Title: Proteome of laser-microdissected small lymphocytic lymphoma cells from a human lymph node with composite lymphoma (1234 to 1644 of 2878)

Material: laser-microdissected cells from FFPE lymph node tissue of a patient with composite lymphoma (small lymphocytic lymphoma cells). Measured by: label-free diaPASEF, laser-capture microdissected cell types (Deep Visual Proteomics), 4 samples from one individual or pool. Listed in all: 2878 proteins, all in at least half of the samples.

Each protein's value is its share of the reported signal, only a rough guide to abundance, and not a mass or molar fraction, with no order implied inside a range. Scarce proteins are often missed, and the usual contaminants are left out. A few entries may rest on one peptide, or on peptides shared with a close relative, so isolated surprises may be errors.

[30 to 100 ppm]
* A2M – Alpha-2-macroglobulin
* ABCE1 – ATP-binding cassette sub-family E member 1
* ABCF1 – ATP-binding cassette sub-family F member 1
* ABI3 – ABI gene family member 3
* ABRAXAS2 – BRISC complex subunit Abraxas 2
* ACADS – Short-chain specific acyl-CoA dehydrogenase, mitochondrial
* ACAT2 – Acetyl-CoA acetyltransferase, cytosolic
* ACSF3 – Malonate--CoA ligase ACSF3, mitochondrial
* ACTR1A – Alpha-centractin
* ADD3 – Gamma-adducin
* ADPGK – ADP-dependent glucokinase
* ADSL – Adenylosuccinate lyase
* ADSS2 – Adenylosuccinate synthetase isozyme 2
* AHSG – Alpha-2-HS-glycoprotein
* AIDA – Axin interactor, dorsalization-associated protein
* AIMP1 – Aminoacyl tRNA synthase complex-interacting multifunctional protein 1
* AK3 – GTP:AMP phosphotransferase AK3, mitochondrial
* AKAP13 – A-kinase anchor protein 13
* ALDH16A1 – Aldehyde dehydrogenase family 16 member A1
* ALKBH5 – RNA demethylase ALKBH5
* ALOX15 – Polyunsaturated fatty acid lipoxygenase ALOX15
* AP2M1 – AP-2 complex subunit mu
* AP3D1 – AP-3 complex subunit delta-1
* APOA4 – Apolipoprotein A-IV
* APOBEC3C – DNA dC->dU-editing enzyme APOBEC-3C
* ARCN1 – Coatomer subunit delta
* ARF6 – ADP-ribosylation factor 6
* ARL6IP5 – PRA1 family protein 3
* ARL8A – ADP-ribosylation factor-like protein 8A
* ARSA – Arylsulfatase A
* ATE1 – Arginyl-tRNA--protein transferase 1
* ATP5MG – ATP synthase F(0) complex subunit g, mitochondrial
* ATP6V1A – V-type proton ATPase catalytic subunit A
* ATP6V1H – V-type proton ATPase subunit H
* ATXN3 – Ataxin-3
* BABAM1 – BRISC and BRCA1-A complex member 1
* BABAM2 – BRISC and BRCA1-A complex member 2
* BAG6 – Large proline-rich protein BAG6
* BAZ1B – Tyrosine-protein kinase BAZ1B
* BLOC1S5 – Biogenesis of lysosome-related organelles complex 1 subunit 5
* BOP1 – Ribosome biogenesis protein BOP1
* BPNT1 – 3'(2'),5'-bisphosphate nucleotidase 1
* BRIX1 – Ribosome biogenesis protein BRX1 homolog
* BROX – BRO1 domain-containing protein BROX
* BTF3 – Transcription factor BTF3
* BYSL – Bystin
* C19orf53 – Leydig cell tumor 10 kDa protein homolog
* C4A/C4B – Complement C4-A
* CACYBP – Calcyclin-binding protein
* CALU – Calumenin
* CARM1 – Histone-arginine methyltransferase CARM1
* CASP1 – Caspase-1
* CBFB – Core-binding factor subunit beta
* CBX1 – Chromobox protein homolog 1
* CCDC124 – Coiled-coil domain-containing protein 124
* CCDC50 – Coiled-coil domain-containing protein 50
* CCDC88A – Girdin
* CCNK – Cyclin-K
* CD2AP – CD2-associated protein
* CD2BP2 – CD2 antigen cytoplasmic tail-binding protein 2
* CD72 – B-cell differentiation antigen CD72
* CDC37 – Hsp90 co-chaperone Cdc37
* CDK16/CDK17/CDK18 – Cyclin-dependent kinase 16
* CIRBP – Cold-inducible RNA-binding protein
* CKB – Creatine kinase B-type
* CLIC4 – Chloride intracellular channel protein 4
* CLINT1 – Clathrin interactor 1
* CLNS1A – Methylosome subunit pICln
* CMTM7 – CKLF-like MARVEL transmembrane domain-containing protein 7
* CMTR1 – Cap-specific mRNA (nucleoside-2'-O-)-methyltransferase 1
* CNN2 – Calponin-2
* CNPY2 – Protein canopy homolog 2
* COA3 – Cytochrome c oxidase assembly factor 3 homolog, mitochondrial
* COPE – Coatomer subunit epsilon
* COPG1 – Coatomer subunit gamma-1
* COX6A1 – Cytochrome c oxidase subunit 6A1, mitochondrial
* CP – Ceruloplasmin
* CREB1 – Cyclic AMP-responsive element-binding protein 1
* CRLF3 – Cytokine receptor-like factor 3
* CSRP1 – Cysteine and glycine-rich protein 1
* CTDP1 – RNA polymerase II subunit A C-terminal domain phosphatase
* CTSB – Cathepsin B
* CUTC – Copper homeostasis protein cutC homolog
* CYCS – Cytochrome c
* DARS2 – Aspartate--tRNA ligase, mitochondrial
* DCTN1 – Dynactin subunit 1
* DCTN2 – Dynactin subunit 2
* DCXR – L-xylulose reductase
* DDX41 – Probable ATP-dependent RNA helicase DDX41
* DDX50 – ATP-dependent RNA helicase DDX50
* DDX6 – Probable ATP-dependent RNA helicase DDX6
* DEF6 – Differentially expressed in FDCP 6 homolog
* DGKA – Diacylglycerol kinase alpha
* DHRS4 – Dehydrogenase/reductase SDR family member 4
* DIABLO – Diablo IAP-binding mitochondrial protein
* DNAJA2 – DnaJ homolog subfamily A member 2
* DNAJC7 – DnaJ homolog subfamily C member 7
* DNMBP – Dynamin-binding protein
* DNMT1 – DNA (cytosine-5)-methyltransferase 1
* DOCK10 – Dedicator of cytokinesis protein 10
* DPP7 – Dipeptidyl peptidase 2
* DSP – Desmoplakin
* DYNC1I2 – Cytoplasmic dynein 1 intermediate chain 2
* DYNLL1 – Dynein light chain 1, cytoplasmic
* EBNA1BP2 – Probable rRNA-processing protein EBP2
* EDC4 – Enhancer of mRNA-decapping protein 4
* EEF1E1 – Eukaryotic translation elongation factor 1 epsilon-1
* EHD1 – EH domain-containing protein 1
* EIF1 – Eukaryotic translation initiation factor 1
* EIF2B4 – Translation initiation factor eIF2B subunit delta
* EIF3D – Eukaryotic translation initiation factor 3 subunit D
* EIF3F – Eukaryotic translation initiation factor 3 subunit F
* EIF3G – Eukaryotic translation initiation factor 3 subunit G
* EIF3I – Eukaryotic translation initiation factor 3 subunit I
* EIF4G1 – Eukaryotic translation initiation factor 4 gamma 1
* EIF4G2 – Eukaryotic translation initiation factor 4 gamma 2
* EIF5 – Eukaryotic translation initiation factor 5
* EIF5B – Eukaryotic translation initiation factor 5B
* ELOB – Elongin-B
* ELOC – Elongin-C
* ENO2/ENO3 – Gamma-enolase
* EP400 – E1A-binding protein p400
* EPB41L2 – Band 4.1-like protein 2
* ETHE1 – Persulfide dioxygenase ETHE1, mitochondrial
* EXOSC10 – Exosome complex component 10
* EXOSC4 – Exosome complex component RRP41
* FARSB – Phenylalanine--tRNA ligase beta subunit
* FMNL1 – Formin-like protein 1
* FN3KRP – Ketosamine-3-kinase
* FNBP1 – Formin-binding protein 1
* FTL – Ferritin light chain
* GAK – Cyclin-G-associated kinase
* GALK1 – Galactokinase
* GARS1 – Glycine--tRNA ligase
* GART – Trifunctional purine biosynthetic protein adenosine-3
* GBE1 – 1,4-alpha-glucan-branching enzyme
* GLRX3 – Glutaredoxin-3
* GNB1 – Guanine nucleotide-binding protein G(I)/G(S)/G(T) subunit beta-1
* GNL1 – Guanine nucleotide-binding protein-like 1
* GPSM3 – G-protein-signaling modulator 3
* GSDMD – Gasdermin-D
* GSPT1 – Eukaryotic peptide chain release factor GTP-binding subunit ERF3A
* GSS – Glutathione synthetase
* GTF2F1 – General transcription factor IIF subunit 1
* GTF3C2 – General transcription factor 3C polypeptide 2
* H1-0 – Histone H1.0
* HARS1 – Histidine--tRNA ligase, cytoplasmic
* HDLBP – Vigilin
* HGS – Hepatocyte growth factor-regulated tyrosine kinase substrate
* HIBADH – 3-hydroxyisobutyrate dehydrogenase, mitochondrial
* HIP1R – Huntingtin-interacting protein 1-related protein
* HLA-DQB1 – HLA class II histocompatibility antigen, DQ beta 1 chain
* HMGB3 – High mobility group protein B3
* HMGN4 – High mobility group nucleosome-binding domain-containing protein 4
* HPRT1 – Hypoxanthine-guanine phosphoribosyltransferase
* HSD17B4 – Peroxisomal multifunctional enzyme type 2
* HSDL2 – Hydroxysteroid dehydrogenase-like protein 2
* IARS2 – Isoleucine--tRNA ligase, mitochondrial
* IGBP1 – Immunoglobulin-binding protein 1
* IGLV4-60 – Immunoglobulin lambda variable 4-60
* IMP4 – U3 small nucleolar ribonucleoprotein protein IMP4
* IMPA1 – Inositol monophosphatase 1
* INTS1 – Integrator complex subunit 1
* IRF8 – Interferon regulatory factor 8
* IRF9 – Interferon regulatory factor 9
* ITGAX – Integrin alpha-X
* ITGB1 – Integrin beta-1
* KAT7 – Histone acetyltransferase KAT7
* KCTD12 – BTB/POZ domain-containing protein KCTD12
* KDM1A – Lysine-specific histone demethylase 1A
* KDM3B – Lysine-specific demethylase 3B
* KDM5A – Lysine-specific demethylase 5A
* KGD4 – Alpha-ketoglutarate dehydrogenase component 4
* KIF5B – Kinesin-1 heavy chain
* KMT2A – Histone-lysine N-methyltransferase 2A
* KRAS – GTPase KRas
* KYAT3 – Kynurenine--oxoglutarate transaminase 3
* LAMA5 – Laminin subunit alpha-5
* LAMB2 – Laminin subunit beta-2
* LAMTOR1 – Ragulator complex protein LAMTOR1
* LIG3 – DNA ligase 3
* LPCAT1 – Lysophosphatidylcholine acyltransferase 1
* LPXN – Leupaxin
* LRBA – Lipopolysaccharide-responsive and beige-like anchor protein
* LRRFIP1 – Leucine-rich repeat flightless-interacting protein 1
* MAP2K1 – Dual specificity mitogen-activated protein kinase kinase 1
* MAP2K2/MAP2K1 – Dual specificity mitogen-activated protein kinase kinase 2
* MAPK1IP1L – MAPK-interacting and spindle-stabilizing protein-like
* MAPK9/MAPK14 – Mitogen-activated protein kinase 9
* MARCKS – Myristoylated alanine-rich C-kinase substrate
* MCCC1 – Methylcrotonoyl-CoA carboxylase subunit alpha, mitochondrial
* MDN1 – Midasin
* MEF2D – Myocyte-specific enhancer factor 2D
* MEN1 – Menin
* METTL3 – N(6)-adenosine-methyltransferase catalytic subunit METTL3
* MICAL1 – [F-actin]-monooxygenase MICAL1
* MIDEAS – Mitotic deacetylase-associated SANT domain protein
* MOB1B/MOB1A – MOB kinase activator 1B
* MPHOSPH10 – U3 small nucleolar ribonucleoprotein protein MPP10
* MRE11 – Double-strand break repair protein MRE11
* MRPL11 – Large ribosomal subunit protein uL11m
* MRPL19 – Large ribosomal subunit protein bL19m
* MSH2 – DNA mismatch repair protein Msh2
* MTHFD1 – C-1-tetrahydrofolate synthase, cytoplasmic
* NAB2 – NGFI-A-binding protein 2
* NAXE – NAD(P)H-hydrate epimerase
* NBN – Nibrin
* NCF4 – Neutrophil cytosol factor 4
* NCKAP1L – Nck-associated protein 1-like
* NDUFB4 – NADH dehydrogenase [ubiquinone] 1 beta subcomplex subunit 4
* NDUFS2 – NADH dehydrogenase [ubiquinone] iron-sulfur protein 2, mitochondrial
* NELFE – Negative elongation factor E
* NFKB2 – Nuclear factor NF-kappa-B p100 subunit
* NIT2 – Omega-amidase NIT2
* NOC3L – Nucleolar complex protein 3 homolog
* NOMO1 – BOS complex subunit NOMO1
* NOP10 – H/ACA ribonucleoprotein complex subunit 3
* NOP53 – Ribosome biogenesis protein NOP53
* NT5C – 5'(3')-deoxyribonucleotidase, cytosolic type
* NTPCR – Cancer-related nucleoside-triphosphatase
* NUDT5 – ADP-sugar pyrophosphatase
* NUP43 – Nucleoporin Nup43
* NUP62 – Nuclear pore glycoprotein p62
* OCIAD1 – OCIA domain-containing protein 1
* OTULIN – Ubiquitin thioesterase otulin
* OXCT1 – Succinyl-CoA:3-ketoacid coenzyme A transferase 1, mitochondrial
* PAF1 – RNA polymerase II-associated factor 1 homolog
* PAICS – Bifunctional phosphoribosylaminoimidazole carboxylase/phosphoribosylaminoimidazole succinocarboxamide synthetase
* PAK2 – Serine/threonine-protein kinase PAK 2
* PAPSS1 – Bifunctional 3'-phosphoadenosine 5'-phosphosulfate synthase 1
* PARP15 – Protein mono-ADP-ribosyltransferase PARP15
* PBDC1 – Protein PBDC1
* PCCB – Propionyl-CoA carboxylase beta chain, mitochondrial
* PCK2 – Phosphoenolpyruvate carboxykinase [GTP], mitochondrial
* PCMT1 – Protein-L-isoaspartate(D-aspartate) O-methyltransferase
* PCYT2 – Ethanolamine-phosphate cytidylyltransferase
* PDAP1 – 28 kDa heat- and acid-stable phosphoprotein
* PDCD5 – Programmed cell death protein 5
* PDP1 – [Pyruvate dehydrogenase [acetyl-transferring]]-phosphatase 1, mitochondrial
* PDPR – Pyruvate dehydrogenase phosphatase regulatory subunit, mitochondrial
* PDXK – Pyridoxal kinase
* PGRMC2 – Membrane-associated progesterone receptor component 2
* PKN1 – Serine/threonine-protein kinase N1
* PLAA – Phospholipase A-2-activating protein
* PLCG2 – 1-phosphatidylinositol 4,5-bisphosphate phosphodiesterase gamma-2
* PLEK – Pleckstrin
* PLRG1 – Pleiotropic regulator 1
* PMVK – Phosphomevalonate kinase
* PNPLA6 – Patatin-like phospholipase domain-containing protein 6
* POLD1 – DNA polymerase delta catalytic subunit
* POLR2C – DNA-directed RNA polymerase II subunit RPB3
* PPID – Peptidyl-prolyl cis-trans isomerase D
* PPIH – Peptidyl-prolyl cis-trans isomerase H
* PPIL2 – RING-type E3 ubiquitin-protein ligase PPIL2
* PPM1G – Protein phosphatase 1G
* PPP1CB – Serine/threonine-protein phosphatase PP1-beta catalytic subunit
* PPP2R5D – Serine/threonine-protein phosphatase 2A 56 kDa regulatory subunit delta isoform
* PPP3CB/PPP3CA – Serine/threonine-protein phosphatase 2B catalytic subunit beta isoform
* PPP4R3A – Serine/threonine-protein phosphatase 4 regulatory subunit 3A
* PPT1 – Palmitoyl-protein thioesterase 1
* PPWD1 – Peptidylprolyl isomerase domain and WD repeat-containing protein 1
* PRDX4 – Peroxiredoxin-4
* PRP4K – Serine/threonine-protein kinase PRP4 homolog
* PRPF31 – U4/U6 small nuclear ribonucleoprotein Prp31
* PRPF38A – Pre-mRNA-splicing factor 38A
* PRPF4 – U4/U6 small nuclear ribonucleoprotein Prp4
* PRPS2 – Ribose-phosphate pyrophosphokinase 2
* PSMB10 – Proteasome subunit beta type-10
* PSMC5 – 26S proteasome regulatory subunit 8
* PSMD14 – 26S proteasome non-ATPase regulatory subunit 14
* PSMD3 – 26S proteasome non-ATPase regulatory subunit 3
* PSMD6 – 26S proteasome non-ATPase regulatory subunit 6
* PSMD8 – 26S proteasome non-ATPase regulatory subunit 8
* PSME3IP1 – PSME3-interacting protein
* PTPA – Serine/threonine-protein phosphatase 2A activator
* PTPN11 – Tyrosine-protein phosphatase non-receptor type 11
* PTPN2 – Tyrosine-protein phosphatase non-receptor type 2
* PTPRC – Receptor-type tyrosine-protein phosphatase C
* PTPRCAP – Protein tyrosine phosphatase receptor type C-associated protein
* PTRHD1 – Putative peptidyl-tRNA hydrolase PTRHD1
* PURA – Transcriptional activator protein Pur-alpha
* PYCR3 – Pyrroline-5-carboxylate reductase 3
* QARS1 – Glutamine--tRNA ligase
* RAB8B – Ras-related protein Rab-8B
* RABEP2 – Rab GTPase-binding effector protein 2
* RALB – Ras-related protein Ral-B
* RANBP2 – E3 SUMO-protein ligase RanBP2
* RASAL3 – RAS protein activator like-3
* RBM15 – RNA-binding protein 15
* RBM17 – Splicing factor 45
* RBM26 – RNA-binding protein 26
* RBM42 – RNA-binding protein 42
* RELA – Transcription factor p65
* RFC4 – Replication factor C subunit 4
* RFC5 – Replication factor C subunit 5
* RHOC/RHOA – Rho-related GTP-binding protein RhoC
* RNF213 – E3 ubiquitin-protein ligase RNF213
* RNMT – mRNA cap guanine-N(7) methyltransferase
* RPF1 – Ribosome production factor 1
* RPIA – Ribose-5-phosphate isomerase
* RPL14 – Large ribosomal subunit protein eL14
* RPL34 – Large ribosomal subunit protein eL34
* RPL38 – Large ribosomal subunit protein eL38
* RPS15A – Small ribosomal subunit protein uS8
* RPS24 – Small ribosomal subunit protein eS24
* RPS27 – Small ribosomal subunit protein eS27
* RPS6KA5/RPS6KA4 – Ribosomal protein S6 kinase alpha-5
* RRM2B – Ribonucleoside-diphosphate reductase subunit M2 B
* RRP12 – RRP12-like protein
* RSU1 – Ras suppressor protein 1
* SAP130 – Histone deacetylase complex subunit SAP130
* SART1 – U4/U6.U5 tri-snRNP-associated protein 1
* SCAMP2 – Secretory carrier-associated membrane protein 2
* SCRN2 – Secernin-2
* SDHB – Succinate dehydrogenase [ubiquinone] iron-sulfur subunit, mitochondrial
* SEC23A – Protein transport protein Sec23A
* SEC24B – Protein transport protein Sec24B
* SEC31A – Protein transport protein Sec31A
* SEPHS2 – Selenide, water dikinase 2
* SETX – Probable helicase senataxin
* SF3B5 – Splicing factor 3B subunit 5
* SFXN3 – Sideroflexin-3
* SH3GLB2 – Endophilin-B2
* SH3KBP1 – SH3 domain-containing kinase-binding protein 1
* SHPRH – E3 ubiquitin-protein ligase SHPRH
* SIN3A – Paired amphipathic helix protein Sin3a
* SIPA1 – Signal-induced proliferation-associated protein 1
* SLC25A24 – Mitochondrial adenyl nucleotide antiporter SLC25A24
* SMAP2 – Stromal membrane-associated protein 2
* SMARCA4 – SWI/SNF-related matrix-associated actin-dependent regulator of chromatin subfamily A member 4
* SMARCC1 – SWI/SNF complex subunit SMARCC1
* SMS – Spermine synthase
* SNRNP40 – U5 small nuclear ribonucleoprotein 40 kDa protein
* SNRPC – U1 small nuclear ribonucleoprotein C
* SP140 – Nuclear body protein SP140
* SQSTM1 – Sequestosome-1
* SRC – Proto-oncogene tyrosine-protein kinase Src
* SREK1 – Splicing regulatory glutamine/lysine-rich protein 1
* SRM – Spermidine synthase
* SSR4 – Translocon-associated protein subunit delta
* STAT6 – Signal transducer and activator of transcription 6
* STIM1 – Stromal interaction molecule 1
* STK24 – Serine/threonine-protein kinase 24
* STXBP2 – Syntaxin-binding protein 2
* SUCLG1 – Succinate--CoA ligase [ADP/GDP-forming] subunit alpha, mitochondrial
* SUPT6H – Transcription elongation factor SPT6
* SUPV3L1 – ATP-dependent RNA helicase SUPV3L1, mitochondrial
* SYMPK – Symplekin
* SYTL1 – Synaptotagmin-like protein 1
* TAGLN – Transgelin
* TARS2 – Threonine--tRNA ligase, mitochondrial
* TBC1D10C – Carabin
* TBL1XR1 – F-box-like/WD repeat-containing protein TBL1XR1
* TBL3 – Transducin beta-like protein 3
* TGM2 – Protein-glutamine gamma-glutamyltransferase 2
* THOC7 – THO complex subunit 7
* THOP1 – Thimet oligopeptidase
* TIGAR – Fructose-2,6-bisphosphatase TIGAR
* TIMM44 – Mitochondrial import inner membrane translocase subunit TIM44
* TKFC – Triokinase/FMN cyclase
* TLE3 – Transducin-like enhancer protein 3
* TMED8 – Protein TMED8
* TMED9 – Transmembrane emp24 domain-containing protein 9
* TMEM160 – Transmembrane protein 160
* TMEM43 – Transmembrane protein 43
* TMOD3 – Tropomodulin-3
* TNIP2 – TNFAIP3-interacting protein 2
* TOMM22 – Mitochondrial import receptor subunit TOM22 homolog
* TOP2B – DNA topoisomerase 2-beta
* TP53BP1 – TP53-binding protein 1
* TRA2A – Transformer-2 protein homolog alpha
* TRAP1 – Heat shock protein 75 kDa, mitochondrial
* TRIM22 – E3 ubiquitin-protein ligase TRIM22
* TRIM25 – E3 ubiquitin/ISG15 ligase TRIM25
* TRNT1 – CCA tRNA nucleotidyltransferase 1, mitochondrial
* TSN – Translin
* TSNAX – Translin-associated protein X
* TST – Thiosulfate sulfurtransferase
* TUBB6 – Tubulin beta-6 chain
* TXNDC5 – Thioredoxin domain-containing protein 5
* TXNRD1 – Thioredoxin reductase 1, cytoplasmic
* TXNRD2 – Thioredoxin reductase 2, mitochondrial
* UBE2G1 – Ubiquitin-conjugating enzyme E2 G1
* UBE2I – SUMO-conjugating enzyme UBC9
* UBR4 – E3 ubiquitin-protein ligase UBR4
* UMPS – Uridine 5'-monophosphate synthase
* UTP14A – U3 small nucleolar RNA-associated protein 14 homolog A
* UTP4 – U3 small nucleolar RNA-associated protein 4 homolog
* VAT1 – Synaptic vesicle membrane protein VAT-1 homolog
* VAV1 – Proto-oncogene vav
* VDAC1 – Non-selective voltage-gated ion channel VDAC1
* VDAC3 – Non-selective voltage-gated ion channel VDAC3
* VPS13C – Intermembrane lipid transfer protein VPS13C
* VTI1A – Vesicle transport through interaction with t-SNAREs homolog 1A
* VWA1 – von Willebrand factor A domain-containing protein 1
* WDFY1 – WD repeat and FYVE domain-containing protein 1
* WDR33 – pre-mRNA 3' end processing protein WDR33
* WDR36 – WD repeat-containing protein 36
* WTAP – Pre-mRNA-splicing regulator WTAP
* XAB2 – Pre-mRNA-splicing factor SYF1
* XPO1 – Exportin-1
* XPOT – Exportin-T
* XRCC4 – DNA repair protein XRCC4
* YLPM1 – YLP motif-containing protein 1
* ZC3H11A – Zinc finger CCCH domain-containing protein 11A
* ZC3H13 – Zinc finger CCCH domain-containing protein 13
* ZC3H18 – Zinc finger CCCH domain-containing protein 18
* ZMYND8 – MYND-type zinc finger-containing chromatin reader ZMYND8
* ZNF512 – Zinc finger protein 512
* ZNF638 – Zinc finger protein 638
* ZNF787 – Zinc finger protein 787